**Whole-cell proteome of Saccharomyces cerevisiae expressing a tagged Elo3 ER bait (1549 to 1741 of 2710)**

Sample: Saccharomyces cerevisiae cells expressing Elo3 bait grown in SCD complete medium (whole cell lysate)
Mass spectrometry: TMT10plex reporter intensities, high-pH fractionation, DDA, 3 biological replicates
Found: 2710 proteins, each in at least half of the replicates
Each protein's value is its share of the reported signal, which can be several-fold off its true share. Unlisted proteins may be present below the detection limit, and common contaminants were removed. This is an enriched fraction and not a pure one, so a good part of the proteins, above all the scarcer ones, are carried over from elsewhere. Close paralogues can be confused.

1549. EAF3, Chromatin modification-related protein EAF3: 0.014%, usual location: nucleus
1550. FPR4, FK506-binding protein 4: 0.014%, usual location: nucleus
1551. CAF40, Protein CAF40: 0.014%, usual location: cytoplasm and nucleus
1552. YPL067C, Uncharacterized protein YPL067C: 0.014%, usual location: cytoplasm
1553. RBG2, Ribosome-interacting GTPase 2: 0.014%, usual location: cytoplasm
1554. SAT4, Serine/threonine-protein kinase HAL4/SAT4: 0.014%
1555. CPS1, Carboxypeptidase S: 0.014%, usual location: vacuole
1556. CDC9, DNA ligase 1: 0.014%, usual location: mitochondrion and nucleus
1557. TIM11, ATP synthase subunit e, mitochondrial: 0.014%, usual location: mitochondrion
1558. ESC1, Silent chromatin protein ESC1: 0.014%, usual location: nucleus
1559. LYP1, Lysine-specific permease: 0.014%, usual location: membrane
1560. RDL1, Thiosulfate:glutathione sulfurtransferase: 0.014%, usual location: mitochondrion
1561. SIF2, SIR4-interacting protein SIF2: 0.014%, usual location: nucleus
1562. HMF1, Protein HMF1: 0.014%, usual location: cytoplasm and nucleus
1563. MRPL13, Large ribosomal subunit protein mL50: 0.014%, usual location: mitochondrion
1564. ALD3, Aldehyde dehydrogenase [NAD(P)+] 2: 0.014%, usual location: cytoplasm
1565. EHT1, Medium-chain fatty acid ethyl ester synthase/esterase 2: 0.014%
1566. NHP10, Non-histone protein 10: 0.014%, usual location: nucleus
1567. BNA1, 3-hydroxyanthranilate 3,4-dioxygenase: 0.014%, usual location: cytoplasm and nucleus
1568. CKI1, Choline kinase: 0.014%, usual location: cytoplasm
1569. PIB2, Glutamine sensor PIB2: 0.014%, usual location: vacuole
1570. PRP2, Pre-mRNA-splicing factor ATP-dependent RNA helicase-like protein PRP2: 0.014%, usual location: nucleus
1571. MDS3, Negative regulator of sporulation MDS3: 0.014%, usual location: cytoplasm
1572. AGE2, ADP-ribosylation factor GTPase-activating protein effector protein 2: 0.014%, usual location: cytoplasm and Golgi
1573. FMP52, Protein FMP52, mitochondrial: 0.014%, usual location: mitochondrion
1574. PHO2, Regulatory protein PHO2: 0.014%, usual location: nucleus
1575. SKY1, Serine/threonine-protein kinase SKY1: 0.014%
1576. SIN4, Mediator of RNA polymerase II transcription subunit 16: 0.014%, usual location: nucleus
1577. TAF6, SAGA complex/transcription factor TFIID complex subunit TAF6: 0.014%, usual location: nucleus and cytoplasm
1578. MRPL17, Large ribosomal subunit protein mL46: 0.014%, usual location: mitochondrion
1579. COQ5, 2-methoxy-6-polyprenyl-1,4-benzoquinol methylase, mitochondrial: 0.014%, usual location: mitochondrion
1580. RPA12, DNA-directed RNA polymerase I subunit RPA12: 0.014%, usual location: nucleus and nucleolus
1581. SLH1, RQC trigger complex helicase SLH1: 0.014%, usual location: cytoplasm and cytosol
1582. RPF1, Ribosome production factor 1: 0.014%, usual location: nucleus and nucleolus
1583. SWI4, Regulatory protein SWI4: 0.014%
1584. MVP1, Sorting nexin MVP1: 0.014%, usual location: cytoplasm and endosome membrane
1585. SIT4, Serine/threonine-protein phosphatase PP1-1: 0.014%, usual location: cytoplasm
1586. MRPL8, Large ribosomal subunit protein bL17m: 0.014%, usual location: mitochondrion
1587. MRPL51, Large ribosomal subunit protein mL43: 0.014%, usual location: mitochondrion
1588. CDC24, Cell division control protein 24: 0.013%
1589. SPT20, SAGA complex subunit SPT20: 0.013%, usual location: nucleus
1590. RPN12, 26S proteasome regulatory subunit RPN12: 0.013%
1591. OSH3, Oxysterol-binding protein homolog 3: 0.013%, usual location: cytoplasm and endoplasmic reticulum
1592. SED5, Integral membrane protein SED5: 0.013%, usual location: membrane and Golgi
1593. APL3, AP-2 complex subunit alpha: 0.013%, usual location: cell membrane and membrane
1594. ARP4, Actin-related protein 4: 0.013%, usual location: nucleus
1595. PDP3, NuA3 HAT complex component PDP3: 0.013%, usual location: nucleus and cytoplasm
1596. ORC2, Origin recognition complex subunit 2: 0.013%, usual location: nucleus
1597. RUB1, NEDD8-like protein RUB1: 0.013%
1598. CRZ1, Transcriptional regulator CRZ1: 0.013%, usual location: nucleus and cytoplasm
1599. PSD1, Phosphatidylserine decarboxylase proenzyme 1, mitochondrial: 0.013%, usual location: mitochondrion and lipid droplet
1600. SPT2, Protein SPT2: 0.013%, usual location: nucleus
1601. AIR2, Protein AIR2: 0.013%, usual location: nucleus
1602. RRP40, Exosome complex component RRP40: 0.013%, usual location: cytoplasm and nucleus
1603. MTF2, Mitochondrial translation factor 2: 0.013%, usual location: mitochondrion
1604. YPT10, GTP-binding protein YPT10: 0.013%, usual location: cell membrane and vesicle
1605. PHO4, Phosphate system positive regulatory protein PHO4: 0.013%, usual location: cytoplasm and nucleus
1606. SMM1, tRNA-dihydrouridine(20) synthase [NAD(P)+]: 0.013%, usual location: cytoplasm and nucleus
1607. IML1, Vacuolar membrane-associated protein IML1: 0.013%, usual location: vacuole
1608. SLY1, Protein SLY1: 0.013%, usual location: cytoplasm and membrane
1609. IRA2, Inhibitory regulator protein IRA2: 0.013%, usual location: cytoplasm
1610. YTA7, ATPase histone chaperone YTA7: 0.013%, usual location: chromosome and centromere
1611. TOR1, Serine/threonine-protein kinase TOR1: 0.013%, usual location: cell membrane and vacuole
1612. YRF1-1, Y' element ATP-dependent helicase protein 1 copy 1: 0.013%
1613. DDP1, Diphosphoinositol polyphosphate phosphohydrolase DDP1: 0.013%, usual location: cytoplasm and nucleus
1614. QNS1, Glutamine-dependent NAD(+) synthetase: 0.013%
1615. EPS1, ER-retained PMA1-suppressing protein 1: 0.013%, usual location: endoplasmic reticulum
1616. YGL185C, Putative 2-hydroxyacid dehydrogenase YGL185C: 0.013%
1617. NAT3, N-terminal acetyltransferase B complex catalytic subunit NAT3: 0.013%, usual location: cytoplasm
1618. YML079W, Uncharacterized protein YML079W: 0.013%
1619. YML119W, Uncharacterized protein YML119W: 0.013%
1620. YPT6, GTP-binding protein YPT6: 0.013%, usual location: cell membrane
1621. YOR131C, Uncharacterized hydrolase YOR131C: 0.013%, usual location: cytoplasm and nucleus
1622. YPL245W, Uncharacterized protein YPL245W: 0.013%, usual location: cytoplasm and nucleus
1623. COX5B, Cytochrome c oxidase subunit 5B, mitochondrial: 0.013%, usual location: mitochondrion
1624. SWP82, SWI/SNF global transcription activator complex subunit SWP82: 0.013%, usual location: nucleus
1625. RSC2, Chromatin structure-remodeling complex subunit RSC2: 0.013%, usual location: nucleus
1626. CTK1, CTD kinase subunit alpha: 0.013%, usual location: nucleus and nucleolus
1627. CYB2, L-lactate dehydrogenase (cytochrome): 0.013%, usual location: mitochondrion
1628. OPI10, Protein OPI10: 0.013%, usual location: cytoplasm and nucleus
1629. HFD1, Fatty aldehyde dehydrogenase HFD1: 0.013%, usual location: lipid droplet and mitochondrion
1630. DPP1, Diacylglycerol pyrophosphate phosphatase 1: 0.013%, usual location: vacuole
1631. DEG1, tRNA pseudouridine(38/39) synthase: 0.013%, usual location: nucleus
1632. NMD3, 60S ribosomal export protein NMD3: 0.013%, usual location: cytoplasm and nucleus
1633. SNU23, 23 kDa U4/U6.U5 small nuclear ribonucleoprotein component: 0.013%, usual location: nucleus
1634. ATP15, ATP synthase subunit epsilon, mitochondrial: 0.013%, usual location: mitochondrion
1635. AAT1, Aspartate aminotransferase, mitochondrial: 0.013%, usual location: mitochondrion
1636. ATG20, Autophagy-related protein 20: 0.013%, usual location: endosome membrane and preautophagosomal structure membrane
1637. INP52, Polyphosphatidylinositol phosphatase INP52: 0.013%, usual location: cytoplasm and cytoskeleton
1638. CUP1-1, Copper metallothionein 1-1: 0.013%
1639. YOL057W, Probable dipeptidyl peptidase 3: 0.013%, usual location: cytoplasm
1640. STE18, Guanine nucleotide-binding protein subunit gamma: 0.013%, usual location: membrane
1641. LSM7, LSM complex subunit LSM7: 0.013%, usual location: nucleus and nucleolus
1642. VPS54, Vacuolar protein sorting-associated protein 54: 0.013%, usual location: Golgi and endosome membrane
1643. DCR2, Phosphatase DCR2: 0.013%, usual location: cytoplasm
1644. SFH1, Chromatin structure-remodeling complex subunit SFH1: 0.013%, usual location: nucleus
1645. COX5A, Cytochrome c oxidase subunit 5A, mitochondrial: 0.013%, usual location: mitochondrion
1646. PDX3, Pyridoxamine 5'-phosphate oxidase: 0.013%, usual location: mitochondrion
1647. IVY1, Protein IVY1: 0.013%, usual location: vacuole
1648. RGC1, Regulator of the glycerol channel 1: 0.013%, usual location: cytoplasm
1649. SFH5, Phosphatidylinositol transfer protein SFH5: 0.013%, usual location: cytoplasm and endoplasmic reticulum
1650. PCL6, PHO85 cyclin-6: 0.013%, usual location: cytoplasm and nucleus
1651. CKB1, Casein kinase II subunit beta: 0.013%
1652. YBP1, YAP1-binding protein 1: 0.013%, usual location: cytoplasm
1653. COX4, Cytochrome c oxidase subunit 4, mitochondrial: 0.013%, usual location: mitochondrion
1654. HBS1, Elongation factor 1 alpha-like protein: 0.013%, usual location: cytoplasm
1655. SNU114, Pre-mRNA-splicing factor SNU114: 0.013%, usual location: nucleus
1656. RPC34, DNA-directed RNA polymerase III subunit RPC6: 0.013%, usual location: nucleus
1657. MRP13, Small ribosomal subunit protein mS27: 0.013%, usual location: mitochondrion
1658. YER034W, Uncharacterized protein YER034W: 0.013%
1659. CEX1, Cytoplasmic export protein 1: 0.013%, usual location: cytoplasm
1660. CBP4, Assembly factor CBP4: 0.013%, usual location: mitochondrion
1661. CTP1, Tricarboxylate transport protein: 0.013%, usual location: mitochondrion
1662. INM2, Inositol monophosphatase 2: 0.013%
1663. FPK1, Flippase kinase 1: 0.013%, usual location: cytoplasm and cell membrane
1664. RIB4, 6,7-dimethyl-8-ribityllumazine synthase: 0.013%, usual location: mitochondrion
1665. THP2, THO complex subunit THP2: 0.012%, usual location: nucleus
1666. YRA2, RNA annealing protein YRA2: 0.012%, usual location: nucleus
1667. AIM3, Altered inheritance of mitochondria protein 3: 0.012%, usual location: membrane raft
1668. NCA2, Nuclear control of ATPase protein 2: 0.012%, usual location: mitochondrion
1669. CFT1, Protein CFT1: 0.012%, usual location: nucleus
1670. RIB1, GTP cyclohydrolase-2: 0.012%
1671. YPI1, Type 1 phosphatases regulator YPI1: 0.012%, usual location: nucleus
1672. COX13, Cytochrome c oxidase subunit 13, mitochondrial: 0.012%, usual location: mitochondrion
1673. LCP5, U3 small nucleolar ribonucleoprotein protein LCP5: 0.012%, usual location: nucleus and nucleolus
1674. PAF1, RNA polymerase II-associated protein 1: 0.012%, usual location: nucleus and nucleoplasm
1675. BUR6, Negative cofactor 2 complex subunit alpha: 0.012%, usual location: nucleus
1676. DHR2, Probable ATP-dependent RNA helicase DHR2: 0.012%, usual location: nucleus and nucleolus
1677. MOT1, TATA-binding protein-associated factor MOT1: 0.012%, usual location: mitochondrion and nucleus
1678. YME2, Mitochondrial escape protein 2: 0.012%, usual location: mitochondrion
1679. NUP85, Nucleoporin NUP85: 0.012%, usual location: nucleus and nuclear pore complex
1680. YPT7, Ypt/Rab-type GTPase YPT7: 0.012%, usual location: late endosome and vacuole
1681. RGA2, Rho-type GTPase-activating protein 2: 0.012%
1682. CKS1, Cyclin-dependent kinases regulatory subunit: 0.012%
1683. RAD27, Flap endonuclease 1: 0.012%, usual location: nucleus and nucleolus
1684. YAP1802, Clathrin coat assembly protein AP180B: 0.012%, usual location: bud and bud neck
1685. GDA1, Guanosine-diphosphatase: 0.012%, usual location: Golgi
1686. RHO3, GTP-binding protein RHO3: 0.012%, usual location: cell membrane
1687. YPR089W, Dilute domain-containing protein YPR089W: 0.012%, usual location: Golgi
1688. PRP11, Pre-mRNA-splicing factor PRP11: 0.012%, usual location: nucleus
1689. DBF2, Cell cycle protein kinase DBF2: 0.012%, usual location: cytoplasm and cytoskeleton
1690. PRR1, Serine/threonine-protein kinase PRR1: 0.012%, usual location: cytoplasm
1691. TFB1, General transcription and DNA repair factor IIH subunit TFB1: 0.012%, usual location: nucleus
1692. RPN8, 26S proteasome regulatory subunit RPN8: 0.012%
1693. AVL9, Late secretory pathway protein AVL9: 0.012%, usual location: cytoplasm
1694. ATP11, Protein ATP11, mitochondrial: 0.012%, usual location: mitochondrion
1695. PTC3, Protein phosphatase 2C homolog 3: 0.012%, usual location: cytoplasm and nucleus
1696. YTM1, Ribosome biogenesis protein YTM1: 0.012%, usual location: nucleus and nucleolus
1697. SGM1, Protein SGM1: 0.012%, usual location: Golgi
1698. YGR017W, Uncharacterized protein YGR017W: 0.012%
1699. RSC4, Chromatin structure-remodeling complex subunit RSC4: 0.012%, usual location: nucleus
1700. RNQ1, [PIN+] prion protein RNQ1: 0.012%, usual location: cytoplasm and nucleus
1701. NST1, Stress response protein NST1: 0.012%, usual location: cytoplasm
1702. GAD1, Glutamate decarboxylase: 0.012%
1703. APM1, AP-1 complex subunit mu-1-I: 0.012%, usual location: cytoplasmic vesicle and clathrin-coated vesicle membrane
1704. PRS1, Ribose-phosphate pyrophosphokinase 1: 0.012%, usual location: cytoplasm
1705. TOM20, Mitochondrial import receptor subunit TOM20: 0.012%, usual location: mitochondrion
1706. DAP1, Damage response protein 1: 0.012%
1707. MAM33, Mitochondrial acidic protein MAM33: 0.012%, usual location: mitochondrion
1708. CFT2, Cleavage factor two protein 2: 0.012%, usual location: nucleus
1709. VRP1, Verprolin: 0.012%, usual location: cytoplasm and cytoskeleton
1710. YGL117W, Uncharacterized protein YGL117W: 0.012%
1711. HEH2, Inner nuclear membrane protein HEH2: 0.012%, usual location: nucleus
1712. PXL1, Paxillin-like protein 1: 0.012%
1713. PSK2, Serine/threonine-protein kinase PSK2: 0.012%, usual location: cytoplasm
1714. GGC1, Mitochondrial GTP/GDP carrier protein 1: 0.012%, usual location: mitochondrion
1715. WHI4, Protein WHI4: 0.012%, usual location: cytoplasm
1716. COG7, Conserved oligomeric Golgi complex subunit 7: 0.012%, usual location: Golgi
1717. VMA7, V-type proton ATPase subunit F: 0.012%, usual location: vacuole
1718. SEC9, Protein transport protein SEC9: 0.012%
1719. SQS1, Protein SQS1: 0.012%, usual location: cytoplasm and nucleus
1720. FPR1, FK506-binding protein 1: 0.012%, usual location: cytoplasm and mitochondrion
1721. RFC5, Replication factor C subunit 5: 0.012%, usual location: nucleus
1722. IES1, Ino eighty subunit 1: 0.012%, usual location: nucleus
1723. YDR222W, SVF1-like protein YDR222W: 0.012%, usual location: cytoplasm
1724. INH1, F(1)-ATPase inhibitor IF(1), mitochondrial: 0.012%, usual location: mitochondrion
1725. CBP3, Protein CBP3, mitochondrial: 0.012%, usual location: mitochondrion
1726. RUD3, GRIP domain-containing protein RUD3: 0.012%, usual location: Golgi
1727. SPE3, Spermidine synthase SPE3: 0.012%
1728. SMB1, Small nuclear ribonucleoprotein-associated protein B: 0.012%, usual location: nucleus and cytoplasm
1729. MDJ1, DnaJ homolog 1, mitochondrial: 0.012%, usual location: mitochondrion
1730. RPL4A, Large ribosomal subunit protein uL4A: 0.012%, usual location: cytoplasm and nucleus
1731. RCN2, Regulator of calcineurin 2: 0.012%, usual location: cytoplasm
1732. ASK10, Activator of SKN7 protein 10: 0.012%, usual location: cytoplasm
1733. SCH9, Serine/threonine-protein kinase SCH9: 0.012%
1734. MAD2, Mitotic spindle checkpoint component MAD2: 0.012%, usual location: nucleus
1735. SKG1, Suppressor of lethality of KEX2 GAS1 double null mutant protein 1: 0.012%, usual location: cell membrane and bud membrane
1736. MEH1, Protein MEH1: 0.012%, usual location: vacuole
1737. CBP6, Cytochrome B pre-mRNA-processing protein 6: 0.012%, usual location: mitochondrion
1738. BSP1, F-actin capping regulator BSP1: 0.011%, usual location: cytoplasm and cytoskeleton
1739. YHR045W, Putative uncharacterized protein YHR045W: 0.011%, usual location: membrane
1740. SPO14, Phospholipase D1: 0.011%
1741. RTG2, Retrograde regulation protein 2: 0.011%